mmuP, Probable S-methylmethionine permease, Escherichia coli

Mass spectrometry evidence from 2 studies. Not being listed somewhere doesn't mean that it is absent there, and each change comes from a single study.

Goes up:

* norvaline added vs no addition, editing-deficient IleRS with clpB deletion [Escherichia coli K-12 cells]: 4.2x (n=4)
* norvaline added vs no addition, editing-deficient IleRS [Escherichia coli K-12 cells]: 4.7x (n=4)
* Resc4 expression vs natural metC expression [soluble fraction of E. coli delta metC cells grown in minimal medium to stationary phase]: quantified only in Resc4 soluble (n=3)